Title: B4DNE0 cDNA FLJ52573, highly similar to Elongation factor 1-alpha 1, Homo sapiens

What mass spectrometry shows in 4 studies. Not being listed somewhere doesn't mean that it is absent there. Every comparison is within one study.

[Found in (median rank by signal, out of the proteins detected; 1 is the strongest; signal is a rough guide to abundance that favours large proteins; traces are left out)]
Mast97 cells  no. 26 of 8700 (1 study)
MAST109 cells  no. 36 of 8700 (1 study)
KCNR cells  no. 36 of 8700 (1 study)
coronary artery smooth muscle cells  no. 45 of 3800 (1 study)
H9 embryonic stem cells  no. 2400 of 4600 (1 study)
kidney organoids  no. 2800 of 4200 (1 study)